## MAT2B – Methionine adenosyltransferase 2 subunit beta in Equus caballus

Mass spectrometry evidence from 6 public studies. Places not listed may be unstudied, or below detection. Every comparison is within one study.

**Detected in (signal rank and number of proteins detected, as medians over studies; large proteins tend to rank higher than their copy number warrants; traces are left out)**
  myofibroblasts  #780 of 3200 (1 study)
  articular cartilage  #980 of 3000 (1 study)
  common digital extensor tendon  #1500 of 3800 (1 study)
  deep digital flexor tendon  #1500 of 3900 (1 study)
  superficial digital flexor tendon  #1800 of 4600 (1 study)
  right ventricle  #1900 of 4600 (1 study)
  left ventricle  #1800 of 3600 (2 studies, 1600 to 2000)
  right atrium  #1900 of 3900 (2 studies, 1800 to 2000)
  left atrium  #1800 of 3100 (3 studies, 1300 to 2000)